== Proteins of the adult mouse striatum [1-362 of 6516] ==

Striatum was taken from adult mice with floxed Atxn2l alleles, with or without a tamoxifen-inducible Cre driven by the CamK2a promoter. Tamoxifen was given at 2–3 months and tissue collected at about 9 months. Both genotypes are pooled to describe the tissue.

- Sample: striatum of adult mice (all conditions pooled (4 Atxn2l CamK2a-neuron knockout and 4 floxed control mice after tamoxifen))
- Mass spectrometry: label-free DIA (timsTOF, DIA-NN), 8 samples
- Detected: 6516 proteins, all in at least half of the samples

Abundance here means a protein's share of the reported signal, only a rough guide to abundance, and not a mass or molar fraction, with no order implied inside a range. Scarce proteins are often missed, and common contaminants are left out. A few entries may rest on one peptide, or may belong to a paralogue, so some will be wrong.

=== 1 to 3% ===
- ATP1A3
- ATP5F1A
- STXBP1
- TPI1

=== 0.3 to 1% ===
- ALDOA
- ATP1A2
- ATP1B1
- ATP1B2
- ATP5F1B
- ATP6V1A
- ATP6V1E1
- CFL1
- CNP
- COX6C
- DNM1
- ENO1
- ENO2
- HSPA8
- HSPD1
- MBP
- NCAM1
- NDUFA4
- NEFL
- NEFM
- NSF
- PLP1
- RAB3A
- SLC1A2
- STX1B
- SYP
- SYT1
- TUBB4B
- VDAC1
- VDAC2
- YWHAE
- YWHAQ
- YWHAZ

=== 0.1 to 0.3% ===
- ACO2
- ACTR2
- ADD1
- AHCY
- AHCYL1
- ALB
- ALDOC
- AP2B1
- AP2M1
- AP2S1
- ATP1A1
- ATP2A2
- ATP2B1
- ATP2B2
- ATP2B3
- ATP5F1C
- ATP5ME
- ATP5PB
- ATP6V0A1
- ATP6V0D1
- ATP6V1B2
- ATP6V1H
- CA2
- CALB2
- CALR
- CAMK2A
- CAMK2B
- CANX
- CAPZB
- CKB
- CLTB
- CLTC
- CNTN1
- COX5B
- COX6B1
- CPLX2
- CRMP1
- CSRP1
- CYCS
- DLD
- DLST
- DNM1L
- DPYSL2
- DSTN
- EEF2
- ENO3
- EPB41L3
- FTH1
- GAD2
- GAPDH
- GLS
- GLUD1
- GLUL
- GNAO1
- GNB1
- GNB2
- GNG2
- GOT1
- GOT2
- GPI
- GSTM5
- GSTP1
- H4C16
- HK1
- HNRNPA2B1
- HNRNPD
- HPRT1
- HSP90AA1
- HSPA5
- HSPA9
- IDH3A
- IDH3B
- IDH3G
- IMPA1
- INA
- LDHB
- MAG
- MAP1B
- MAP2
- MAP2K1
- MAPK1
- MAPRE3
- MAPT
- MDH1
- MDH2
- MIF
- MT1F
- NAPB
- NDRG2
- NDUFB10
- NDUFS1
- NDUFS2
- NDUFS4
- NDUFS5
- NDUFV1
- NEFH
- NME1
- PACSIN1
- PAFAH1B1
- PCP4
- PCSK1N
- PDHA1
- PDHB
- PEBP1
- PFN2
- PGAM1
- PGK1
- PKM
- PPIA
- PPP2R1A
- PPP3CA
- PRDX1
- PTGES3
- QDPR
- RAB7A
- RAN
- RHOA
- RHOB
- RHOG
- RPH3A
- RPS14
- RPS3A
- RTN3
- SDHA
- SEPTIN11
- SEPTIN3
- SEPTIN4
- SEPTIN7
- SH3GL2
- SIRT2
- SLC17A7
- SLC25A12
- SNAP25
- SNAP91
- SOD2
- SPTAN1
- SPTBN1
- SRR
- STIP1
- STX1A
- SUCLA2
- SUCLG1
- SUCLG2
- SYN1
- SYN2
- TAGLN3
- TNR
- TUBB
- TUBB2A
- TUBB2B
- TUBB3
- TUBB4A
- UBA1
- UCHL1
- UQCRB
- UQCRC1
- UQCRC2
- VDAC3
- VSNL1
- YWHAG
- YWHAH

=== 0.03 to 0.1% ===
- ABAT
- ACOT7
- ACTN1
- ADD2
- AKR1A1
- AKR1B1
- ALDH5A1
- ALDH6A1
- ANK2
- ANXA5
- ANXA6
- AP2A1
- ARL3
- ARPC2
- ARPC3
- ASS1
- ATP5F1D
- ATP6V1C1
- ATP6V1D
- ATP6V1F
- ATP6V1G2
- CAMK2D
- CAMK2G
- CAMKV
- CAND1
- CAP1
- CCT2
- CCT3
- CCT7
- CCT8
- CD9
- CDC42
- CDK5
- CISD1
- CLTA
- CMPK1
- CORO1C
- COTL1
- CRYM
- CS
- DDAH1
- DLAT
- DMTN
- DMXL2
- DNAJC5
- DPYSL4
- DPYSL5
- DYNC1H1
- DYNLL2
- DYNLRB1
- EPB41L1
- ETFA
- FKBP1A
- GDI1
- GFAP
- GLTP
- GNAI1
- GNG3
- GPD1L
- GPM6A
- GPM6B
- GRB2
- GSR
- H1-0
- HIBADH
- HNRNPAB
- HNRNPL
- HNRNPU
- HRAS
- HSP90AB1
- HSPA12A
- HSPA4
- IMMT
- KPNB1
- LDHA
- LSAMP
- LY6H
- MAP1A
- MAP6
- MAPRE2
- MARCKS
- MYH10
- NACA
- NAPA
- NAPG
- NCDN
- NDRG1
- NDRG3
- NDUFA13
- NDUFA8
- NDUFAB1
- NDUFV2
- NONO
- NRGN
- NTM
- OAT
- OTUB1
- OXCT1
- PCBP1
- PCCA
- PDE1B
- PFKM
- PFN1
- PGM1
- PHYHIP
- PHYHIPL
- PLCB1
- PPME1
- PRDX3
- PRDX5
- PRDX6
- PRKAR2A
- PRKCG
- PSMA7
- PURA
- PVALB
- PYGB
- RAB14
- RAB2A
- RAB33B
- RAC1
- RAD23B
- RAP1GDS1
- RPL10
- RPL23A
- RPL28
- RPL32
- RPL34
- RPL35
- RPL7A
- RPS12
- RPS2
- RPS23
- RPS3
- RPS6
- S100B
- SARS1
- SCAMP5
- SCRN1
- SDHB
- SFXN5
- SLC12A5
- SLC1A3
- SLC25A11
- SLC25A22
- SLC25A3
- SLC25A5
- SLC44A1
- SLC8A2
- SUGT1
- SV2A
- SYNJ1
- TKT
- TMOD2
- TOMM22
- TOMM70
- TPM3
- TPPP
- TSC22D1
- TUBA4A
- TUFM
- UBE2V2
- VCP
- YWHAB

Myelin proteins (MBP, CNP, PLP1) and neurofilament light and medium chains rank high, reflecting the fibre bundles that run through the striatum. Glycolytic enzymes, 14-3-3 proteins and synaptic vesicle machinery make up much of the rest of the top.